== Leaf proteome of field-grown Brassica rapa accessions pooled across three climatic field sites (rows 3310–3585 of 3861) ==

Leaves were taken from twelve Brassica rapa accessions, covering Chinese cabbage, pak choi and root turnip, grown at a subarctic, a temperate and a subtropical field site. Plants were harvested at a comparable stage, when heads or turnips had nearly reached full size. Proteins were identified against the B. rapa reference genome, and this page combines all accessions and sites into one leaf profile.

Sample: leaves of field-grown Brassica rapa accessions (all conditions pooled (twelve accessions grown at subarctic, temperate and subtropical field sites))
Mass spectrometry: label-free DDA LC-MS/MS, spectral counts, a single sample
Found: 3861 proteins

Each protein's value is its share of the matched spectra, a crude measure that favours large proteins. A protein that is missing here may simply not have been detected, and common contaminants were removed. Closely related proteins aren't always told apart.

REF/SRPP-like protein At1g67360 (XP_009127549.1) | 9.4 ppm
UDP-glycosyltransferase 85A4 (XP_009128289.1) | 9.4 ppm
nicotinate-nucleotide pyrophosphorylase [carboxylating], chloroplastic (XP_009129248.1) | 9.4 ppm
diphosphomevalonate decarboxylase MVD2, peroxisomal (XP_009116111.1) | 9.4 ppm
vacuolar protein sorting-associated protein 32 homolog 2 (XP_009137831.1) | 9.4 ppm
3-ketoacyl-CoA synthase 10 (XP_009140735.2) | 9.4 ppm
nudix hydrolase 23, chloroplastic (XP_009142800.1) | 9.4 ppm
acylamino-acid-releasing enzyme isoform X1 (XP_009144693.1) | 9.4 ppm
UBP1-associated protein 2C (XP_009144782.1) | 9.4 ppm
DNA-directed RNA polymerase subunit beta (XP_033129118.1) | 9.4 ppm
G-type lectin S-receptor-like serine/threonine-protein kinase RLK1 (XP_033135017.1) | 9.4 ppm
putative uridine kinase C227.14 isoform X1 (XP_033138338.1) | 9.4 ppm
mitochondrial Rho GTPase 3 isoform X1 (XP_033144882.1) | 9.4 ppm
putative transferase At4g12130, mitochondrial (XP_009114635.1) | 9.4 ppm
signal recognition particle 54 kDa protein 3 (XP_009107330.1) | 9.4 ppm
protein NCA1 (XP_009116123.1) | 9.4 ppm
proline-rich receptor-like protein kinase PERK1 (XP_009102500.1) | 9.4 ppm
exocyst complex component EXO70A1 isoform X1 (XP_009122692.1) | 9.4 ppm
non-specific lipid-transfer protein 12 (XP_009136621.1) | 9.4 ppm
cysteine-rich receptor-like protein kinase 10 isoform X1 (XP_009136929.1) | 9.4 ppm
ferredoxin--NADP reductase, leaf isozyme 1, chloroplastic (XP_033141404.1) | 9.4 ppm
beta-adaptin-like protein C (XP_009137353.1) | 9.4 ppm
phosphoinositide phospholipase C 2 (XP_009147001.1) | 9.4 ppm
calcium-dependent protein kinase 3 (XP_009137281.1) | 9.4 ppm
V-type proton ATPase subunit G2 (XP_009137383.1) | 9.4 ppm
protein ASPARTIC PROTEASE IN GUARD CELL 1 (XP_009112699.1) | 9.4 ppm
peroxidase 22 (XP_009133251.1) | 9.4 ppm
glycine cleavage system H protein 2, mitochondrial (XP_009143702.1) | 9.4 ppm
glucose-1-phosphate adenylyltransferase large subunit 3, chloroplastic isoform X1 (XP_009101891.1) | 9.4 ppm
glutathionyl-hydroquinone reductase YqjG (XP_009101746.1) | 9.4 ppm
protein ACCUMULATION AND REPLICATION OF CHLOROPLASTS 6, chloroplastic isoform X1 (XP_009101846.1) | 9.4 ppm
calreticulin-3 isoform X1 (XP_033133211.1) | 9.4 ppm
ABC transporter B family member 26, chloroplastic isoform X1 (XP_009104948.1) | 9.4 ppm
uncharacterized protein LOC103855136 (XP_009130340.1) | 9.4 ppm
type III polyketide synthase A (XP_009141701.1) | 9.4 ppm
kunitz trypsin inhibitor 2 (XP_009105885.2) | 9.4 ppm
serine/arginine-rich splicing factor RSZ22A (XP_018509996.1) | 9.4 ppm
nuclear transport factor 2 isoform X1 (XP_009152157.1) | 9.4 ppm
uncharacterized protein LOC103875204 (XP_009151943.2) | 9.4 ppm
nicastrin isoform X1 (XP_009139441.2) | 9.4 ppm
DNA ligase 1 isoform X1 (XP_018514419.1) | 9.4 ppm
transmembrane 9 superfamily member 12 (XP_009124132.1) | 9.4 ppm
probable hydroxyacylglutathione hydrolase 2, chloroplastic (XP_009118554.1) | 9.4 ppm
mitochondrial import receptor subunit TOM20-2 (XP_009113764.1) | 9.4 ppm
cytochrome c oxidase subunit 6a, mitochondrial (XP_009109396.2) | 9.4 ppm
nuclear transport factor 2 (XP_009127713.1) | 8.5 ppm
pterin-4-alpha-carbinolamine dehydratase 2, mitochondrial (XP_009115214.1) | 8.5 ppm
uncharacterized protein LOC103844038 (XP_009119061.1) | 8.5 ppm
DEAD-box ATP-dependent RNA helicase 26 isoform X1 (XP_009122479.1) | 8.5 ppm
adenylyl-sulfate kinase 1, chloroplastic (XP_009123212.2) | 8.5 ppm
protein TIC 21, chloroplastic (XP_009123231.1) | 8.5 ppm
uncharacterized protein LOC103852218 (XP_009127386.1) | 8.5 ppm
dirigent protein 6 (XP_009128680.1) | 8.5 ppm
uncharacterized protein LOC103853114 (XP_009128282.1) | 8.5 ppm
WD repeat-containing protein VIP3-like (XP_009109022.2) | 8.5 ppm
GDSL esterase/lipase At5g45950 (XP_009128830.1) | 8.5 ppm
putative MO25-like protein At5g47540 (XP_009128979.1) | 8.5 ppm
nudix hydrolase 2 isoform X1 (XP_009128986.1) | 8.5 ppm
nudix hydrolase 7 (XP_009136736.1) | 8.5 ppm
uncharacterized protein LOC103856775 (XP_009132153.1) | 8.5 ppm
probable polygalacturonase isoform X1 (XP_009135501.1) | 8.5 ppm
XP_009111621.1 | 8.5 ppm
uncharacterized protein LOC103867148 (XP_009143435.1) | 8.5 ppm
3-oxoacyl-[acyl-carrier-protein] synthase II, chloroplastic (XP_009106152.1) | 8.5 ppm
RGG repeats nuclear RNA binding protein C (XP_009128949.1) | 8.5 ppm
heat shock 70 kDa protein 8 (XP_009144014.1) | 8.5 ppm
heat shock protein 90-2 (XP_009126978.2) | 8.5 ppm
adenylosuccinate lyase (XP_009108364.1) | 8.5 ppm
tyrosine--tRNA ligase, chloroplastic/mitochondrial (XP_009118453.1) | 8.5 ppm
glyoxysomal fatty acid beta-oxidation multifunctional protein MFP-a (XP_009147124.2) | 8.5 ppm
sulfite oxidase (XP_009148929.1) | 8.5 ppm
serine/threonine-protein phosphatase PP2A-1 catalytic subunit (XP_009113275.1) | 8.5 ppm
protein FAM91A1 isoform X1 (XP_009102854.1) | 8.5 ppm
tropinone reductase homolog At2g29330 isoform X2 (XP_033147142.1) | 8.5 ppm
probable histone H2A.5 (XP_009111748.1) | 8.5 ppm
probable pectate lyase 22 (XP_009112069.2) | 8.5 ppm
ATP-dependent zinc metalloprotease FTSH 4, mitochondrial (XP_009140727.2) | 8.5 ppm
chromatin modification-related protein eaf-1 (XP_009101363.2) | 8.5 ppm
probable LRR receptor-like serine/threonine-protein kinase At1g29720 (XP_009102826.1) | 8.5 ppm
beta-amylase 6 isoform X1 (XP_009143965.1) | 8.5 ppm
putative deoxyribonuclease TATDN1 isoform X1 (XP_009139462.1) | 8.5 ppm
cytosolic enolase 3 (XP_009144364.1) | 8.5 ppm
probable prefoldin subunit 2 (XP_009145327.1) | 8.5 ppm
UPF0664 stress-induced protein C29B12.11c (XP_009131216.1) | 8.5 ppm
regulator of nonsense transcripts 1 homolog (XP_009128922.1) | 8.5 ppm
pectinesterase 1 (XP_009123647.1) | 8.5 ppm
vacuolar protein sorting-associated protein 35A (XP_009121078.1) | 8.5 ppm
probable alpha,alpha-trehalose-phosphate synthase (XP_009110992.2) | 8.5 ppm
sphingosine-1-phosphate lyase (XP_009109762.1) | 8.5 ppm
ESCRT-related protein CHMP1B (XP_009104833.2) | 8.5 ppm
chloroplast processing peptidase (XP_009102492.1) | 8.5 ppm
protein NCA1 (XP_018508741.1) | 8.5 ppm
uncharacterized protein LOC103860687 (XP_009136582.1) | 8.5 ppm
ribose-phosphate pyrophosphokinase 3, chloroplastic (XP_009148413.1) | 8.5 ppm
probable pectate lyase 18 (XP_009109237.1) | 8.5 ppm
bifunctional 3-dehydroquinate dehydratase/shikimate dehydrogenase, chloroplastic (XP_009134894.1) | 8.5 ppm
phospholipase D gamma 1 isoform X1 (XP_009102711.2) | 8.5 ppm
non-specific lipid-transfer protein 2 (XP_009105236.2) | 8.5 ppm
3-hydroxyisobutyryl-CoA hydrolase-like protein 5 (XP_009110987.1) | 8.5 ppm
chromatin assembly factor 1 subunit A isoform X4 (XP_009119241.2) | 8.5 ppm
D-lactate dehydrogenase [cytochrome], mitochondrial (XP_009122270.1) | 8.5 ppm
retinitis pigmentosa 1-like 1 protein isoform X1 (XP_009134858.2) | 8.5 ppm
subtilisin-like protease SBT1.8 (XP_009102354.1) | 8.5 ppm
uncharacterized protein LOC103863900 (XP_009139906.1) | 8.5 ppm
midasin (XP_033139388.1) | 8.5 ppm
oligouridylate-binding protein 1A (XP_009147552.1) | 8.5 ppm
copper transport protein ATX1 (XP_009146823.1) | 8.5 ppm
stem-specific protein TSJT1 (XP_018508006.1) | 8.5 ppm
peptidyl-prolyl cis-trans isomerase FKBP20-2, chloroplastic isoform X1 (XP_018514200.1) | 8.5 ppm
protein Ycf2 (XP_033138930.1) | 8.5 ppm
UV-B-induced protein At3g17800, chloroplastic (XP_009145204.1) | 8.5 ppm
kunitz trypsin inhibitor 5 (XP_009149240.1) | 8.5 ppm
vacuolar protein sorting-associated protein 28 homolog 1 (XP_033133273.1) | 8.5 ppm
nascent polypeptide-associated complex subunit alpha-like protein 1 (XP_009146612.1) | 7.5 ppm
bifunctional riboflavin kinase/FMN phosphatase (XP_009134802.1) | 7.5 ppm
protein TIC 100 (XP_009120639.1) | 7.5 ppm
putative phosphatidylglycerol/phosphatidylinositol transfer protein DDB_G0282179 (XP_009121147.1) | 7.5 ppm
eukaryotic translation initiation factor NCBP (XP_009126239.1) | 7.5 ppm
inactive LRR receptor-like serine/threonine-protein kinase BIR2 (XP_009129373.1) | 7.5 ppm
beta carbonic anhydrase 5, chloroplastic (XP_009138195.1) | 7.5 ppm
uncharacterized protein LOC103839366 isoform X1 (XP_009114117.1) | 7.5 ppm
importin beta-like SAD2 (XP_009141150.1) | 7.5 ppm
50S ribosomal protein L28, chloroplastic (XP_009141317.1) | 7.5 ppm
calcineurin B-like protein 3 (XP_009142467.1) | 7.5 ppm
pheophorbidase (XP_009145604.1) | 7.5 ppm
receptor-like serine/threonine-protein kinase At3g01300 isoform X1 (XP_009147414.1) | 7.5 ppm
uncharacterized protein At5g48480 (XP_009151644.1) | 7.5 ppm
UDP-glycosyltransferase 71C5 (XP_009118977.1) | 7.5 ppm
glucan endo-1,3-beta-glucosidase 8 (XP_009112611.1) | 7.5 ppm
citrate synthase 3, peroxisomal (XP_009142877.1) | 7.5 ppm
monofunctional riboflavin biosynthesis protein RIBA 2, chloroplastic (XP_009112526.1) | 7.5 ppm
kunitz trypsin inhibitor 6-like (XP_009111889.1) | 7.5 ppm
protein TIC 20-II, chloroplastic (XP_009111662.1) | 7.5 ppm
elongation factor Ts, mitochondrial (XP_009108196.1) | 7.5 ppm
uncharacterized protein LOC103831668 (XP_009105816.1) | 7.5 ppm
conserved oligomeric Golgi complex subunit 5 (XP_009105341.1) | 7.5 ppm
proton pump-interactor 1 (XP_009137666.1) | 7.5 ppm
mitogen-activated protein kinase 6 (XP_009133635.2) | 7.5 ppm
glutamate--tRNA ligase, cytoplasmic (XP_009111711.2) | 7.5 ppm
peroxiredoxin-2E, chloroplastic (XP_009148754.1) | 7.5 ppm
protein CURVATURE THYLAKOID 1A, chloroplastic (XP_033142104.1) | 7.5 ppm
eukaryotic translation initiation factor 3 subunit M (XP_009147370.1) | 7.5 ppm
putative caffeoyl-CoA O-methyltransferase At1g67980 (XP_009109858.1) | 7.5 ppm
eukaryotic translation initiation factor 4B2 isoform X1 (XP_009118038.1) | 7.5 ppm
protein LURP-one-related 12 (XP_009146197.1) | 7.5 ppm
40S ribosomal protein S29 (XP_009108769.1) | 7.5 ppm
chloroplastic import inner membrane translocase subunit HP30-2 (XP_009150989.1) | 7.5 ppm
30S ribosomal protein 3-1, chloroplastic (XP_009105033.1) | 7.5 ppm
aminopeptidase P1 (XP_009142233.1) | 7.5 ppm
isocitrate dehydrogenase (XP_009108618.1) | 7.5 ppm
uncharacterized LOC103842846 (NP_001288840.1) | 7.5 ppm
ABC transporter B family member 21 (XP_009104373.1) | 7.5 ppm
uncharacterized protein LOC103852914 (XP_009128054.1) | 7.5 ppm
sucrose synthase 3 (XP_009111303.1) | 7.5 ppm
cytochrome P450 704C1 (XP_009133729.1) | 7.5 ppm
NLR family CARD domain-containing protein 3 isoform X1 (XP_009148380.1) | 7.5 ppm
dentin sialophosphoprotein (XP_009149578.2) | 7.5 ppm
mannosylglycoprotein endo-beta-mannosidase isoform X1 (XP_033128887.1) | 7.5 ppm
lipoamide acyltransferase component of branched-chain alpha-keto acid dehydrogenase complex, mitochondrial (XP_033142938.1) | 7.5 ppm
uncharacterized protein C24B11.05 (XP_009131994.1) | 7.5 ppm
non-classical arabinogalactan protein 31 (XP_009102921.1) | 7.5 ppm
probable ethanolamine kinase (XP_009103553.1) | 7.5 ppm
conserved oligomeric Golgi complex subunit 7 (XP_009107451.3) | 7.5 ppm
enoyl-CoA delta isomerase 2, peroxisomal (XP_009107772.1) | 7.5 ppm
non-classical arabinogalactan protein 31 (XP_009113681.1) | 7.5 ppm
sorting nexin 2A (XP_009120351.2) | 7.5 ppm
bifunctional aspartokinase/homoserine dehydrogenase 1 (XP_009120734.1) | 7.5 ppm
RAN GTPase-activating protein 2 (XP_009120899.2) | 7.5 ppm
thylakoid lumenal 15.0 kDa protein 2, chloroplastic (XP_009125499.1) | 7.5 ppm
pheophytinase, chloroplastic (XP_033146397.1) | 7.5 ppm
pirin-1 (XP_033145805.1) | 7.5 ppm
protein COFACTOR ASSEMBLY OF COMPLEX C SUBUNIT B CCB1, chloroplastic (XP_009152027.2) | 7.5 ppm
uncharacterized protein LOC103874342 isoform X1 (XP_009150997.2) | 7.5 ppm
heme-binding-like protein At3g10130, chloroplastic (XP_009146872.1) | 7.5 ppm
H/ACA ribonucleoprotein complex subunit 2-like protein (XP_009125720.1) | 7.5 ppm
dynamin-related protein 1E (XP_009138865.1) | 7.5 ppm
DNA damage-repair/toleration protein DRT100 (XP_009135241.1) | 7.5 ppm
myb-like protein X isoform X1 (XP_009117324.1) | 7.5 ppm
pectin acetylesterase 12 (XP_009134857.1) | 7.5 ppm
protein TSS (XP_009137758.2) | 6.6 ppm
IAA-amino acid hydrolase ILR1-like 2 precursor (NP_001288981.1) | 6.6 ppm
COP9 signalosome complex subunit 1 (XP_009104291.1) | 6.6 ppm
GDSL esterase/lipase 3 isoform X1 (XP_009107055.1) | 6.6 ppm
protein PLASTID MOVEMENT IMPAIRED 1 (XP_009107642.1) | 6.6 ppm
50S ribosomal protein L25 (XP_009109294.1) | 6.6 ppm
2-oxoglutarate-dependent dioxygenase DAO (XP_009110558.1) | 6.6 ppm
mitochondrial outer membrane import complex protein METAXIN (XP_009112580.1) | 6.6 ppm
NADH dehydrogenase [ubiquinone] 1 beta subcomplex subunit 10-B (XP_009112734.1) | 6.6 ppm
carboxymethylenebutenolidase homolog (XP_009114716.1) | 6.6 ppm
subtilisin-like protease SBT3.5 (XP_009114847.1) | 6.6 ppm
probable inactive purple acid phosphatase 2 (XP_009117956.1) | 6.6 ppm
pentatricopeptide repeat-containing protein At1g02150 (XP_009119759.1) | 6.6 ppm
GPI-anchored protein LLG1 (XP_009120131.1) | 6.6 ppm
GPI-anchored protein LLG1 (XP_009120133.1) | 6.6 ppm
very-long-chain (3R)-3-hydroxyacyl-CoA dehydratase PASTICCINO 2 (XP_009122049.2) | 6.6 ppm
chlorophyll synthase, chloroplastic (XP_009123759.1) | 6.6 ppm
glucan endo-1,3-beta-glucosidase 10 (XP_009125220.1) | 6.6 ppm
xyloglucan 6-xylosyltransferase 2 (XP_009134428.1) | 6.6 ppm
bifunctional TENA-E protein (XP_009135508.1) | 6.6 ppm
non-specific lipid-transfer protein-like protein At2g13820 (XP_009136228.1) | 6.6 ppm
protein YIF1B-A (XP_009104209.1) | 6.6 ppm
exocyst complex component SEC10b (XP_009131279.1) | 6.6 ppm
aspartate aminotransferase, chloroplastic (XP_033144918.1) | 6.6 ppm
ATPase family AAA domain-containing protein 3-B (XP_009121422.1) | 6.6 ppm
stearoyl-[acyl-carrier-protein] 9-desaturase, chloroplastic (XP_009133630.1) | 6.6 ppm
V-type proton ATPase subunit a2 (XP_009140276.2) | 6.6 ppm
uncharacterized protein LOC103869951 (XP_009146281.1) | 6.6 ppm
protein HHL1, chloroplastic isoform X1 (XP_009105310.1) | 6.6 ppm
uncharacterized protein LOC103866622 (XP_009142820.2) | 6.6 ppm
peptide chain release factor PrfB1, chloroplastic (XP_009144652.1) | 6.6 ppm
protein NRT1/ PTR FAMILY 6.4 (XP_009145465.2) | 6.6 ppm
rab escort protein 1 (XP_009147152.2) | 6.6 ppm
nuclear transcription factor Y subunit C-9 (XP_009148153.2) | 6.6 ppm
universal stress protein PHOS32 isoform X1 (XP_009148466.1) | 6.6 ppm
uncharacterized protein LOC103873008 (XP_009149685.1) | 6.6 ppm
protein LHCP TRANSLOCATION DEFECT-like (XP_009147796.1) | 6.6 ppm
protein BTR1 isoform X1 (XP_009130824.1) | 6.6 ppm
ABC transporter E family member 2 (XP_018510714.2) | 6.6 ppm
magnesium-chelatase subunit ChlI-2, chloroplastic (XP_009128828.1) | 6.6 ppm
peptidyl-prolyl cis-trans isomerase CYP18-3 (XP_009101932.1) | 6.6 ppm
pre-mRNA-processing factor 39 isoform X1 (XP_009119334.1) | 6.6 ppm
cytochrome P450 72A13 (XP_009146333.1) | 6.6 ppm
probable protein phosphatase 2C 21 (XP_009117086.1) | 6.6 ppm
28 kDa ribonucleoprotein, chloroplastic (XP_009141485.1) | 6.6 ppm
conserved oligomeric Golgi complex subunit 2 (XP_009137478.2) | 6.6 ppm
ribonuclease 2 (XP_009139666.1) | 6.6 ppm
protein TIC 56, chloroplastic (XP_009130641.1) | 6.6 ppm
ubiquitin carboxyl-terminal hydrolase 13 isoform X1 (XP_009121086.2) | 6.6 ppm
ubiquitin carboxyl-terminal hydrolase (XP_033139550.1) | 6.6 ppm
dolichyl-diphosphooligosaccharide--protein glycosyltransferase subunit STT3B isoform X1 (XP_018510031.2) | 6.6 ppm
serine carboxypeptidase-like 50 (XP_009148887.1) | 6.6 ppm
glutamine-dependent NAD(+) synthetase (XP_009147528.1) | 6.6 ppm
LIM domain-containing protein WLIM1 (XP_009144466.1) | 6.6 ppm
pentatricopeptide repeat-containing protein At3g53700, chloroplastic (XP_009139381.1) | 6.6 ppm
D-amino-acid transaminase, chloroplastic (XP_009132102.1) | 6.6 ppm
serine carboxypeptidase-like 13 isoform X2 (XP_009140442.1) | 6.6 ppm
cleavage and polyadenylation specificity factor subunit 1 (XP_009127282.2) | 6.6 ppm
HIPL1 protein (XP_009106135.1) | 6.6 ppm
EP1-like glycoprotein 4 (XP_009118161.1) | 6.6 ppm
ras-related protein RABA5c (XP_009142914.1) | 6.6 ppm
myrosinase-binding protein 2 isoform X1 (XP_033137391.1) | 6.6 ppm
bifunctional bis(5'-adenosyl)-triphosphatase/adenylylsulfatase FHIT isoform X1 (XP_009120333.2) | 6.6 ppm
glutathione S-transferase F6 (XP_009111176.1) | 6.6 ppm
jacalin-related lectin 22 (XP_033145600.1) | 6.6 ppm
casein kinase II subunit alpha-2 (XP_009115685.1) | 6.6 ppm
protein CASP (XP_009112712.2) | 5.7 ppm
mannosyl-oligosaccharide 1,2-alpha-mannosidase MNS3 (XP_009115199.1) | 5.7 ppm
nuclear export mediator factor Nemf (XP_009134033.1) | 5.7 ppm
hexokinase-like 1 protein (XP_009118944.1) | 5.7 ppm
exocyst complex component EXO70H1-like (XP_009120489.2) | 5.7 ppm
probable prolyl 4-hydroxylase 4 (XP_009120936.1) | 5.7 ppm
probable eukaryotic translation initiation factor 5-1 isoform X1 (XP_009123808.1) | 5.7 ppm
PITH domain-containing protein At3g04780 (XP_009124980.1) | 5.7 ppm
GDSL esterase/lipase At5g03610 (XP_009125513.1) | 5.7 ppm
protein RISC-INTERACTING CLEARING 3'-5' EXORIBONUCLEASE 2 (XP_009130944.1) | 5.7 ppm
uncharacterized protein LOC103855795 (XP_009131079.2) | 5.7 ppm
starch synthase 2, chloroplastic/amyloplastic (XP_009147403.1) | 5.7 ppm
abscisic acid receptor PYR1 (XP_009136879.1) | 5.7 ppm
geranylgeranyl pyrophosphate synthase, chloroplastic/chromoplastic (XP_009141710.1) | 5.7 ppm
uncharacterized protein LOC103837649 (XP_009112252.1) | 5.7 ppm
protein disulfide-isomerase 5-1 (XP_009148043.1) | 5.7 ppm
protein NRT1/ PTR FAMILY 8.1 isoform X1 (XP_018514158.2) | 5.7 ppm
xanthoxin dehydrogenase (XP_033128685.1) | 5.7 ppm
protein-tyrosine-phosphatase PTP1 (XP_033131467.1) | 5.7 ppm
neurofilament medium polypeptide-like isoform X2 (XP_033133823.1) | 5.7 ppm
diacylglycerol kinase 5 (XP_033136499.1) | 5.7 ppm
peptide deformylase 1B, chloroplastic/mitochondrial (XP_033137823.1) | 5.7 ppm
protein RETICULATA, chloroplastic (XP_033146943.1) | 5.7 ppm
methionine aminotransferase BCAT4 isoform X1 (XP_033147122.1) | 5.7 ppm
U1 small nuclear ribonucleoprotein 70 kDa (XP_009112330.1) | 5.7 ppm
protein CROWDED NUCLEI 1 (XP_009105259.1) | 5.7 ppm
V-type proton ATPase subunit c''2 (XP_009108871.1) | 5.7 ppm
acetylglutamate kinase, chloroplastic (XP_009139027.1) | 5.7 ppm
probable cytosolic oligopeptidase A (XP_033142790.1) | 5.7 ppm
isocitrate dehydrogenase (XP_009130720.1) | 5.7 ppm
transketolase-2, chloroplastic (XP_009143123.2) | 5.7 ppm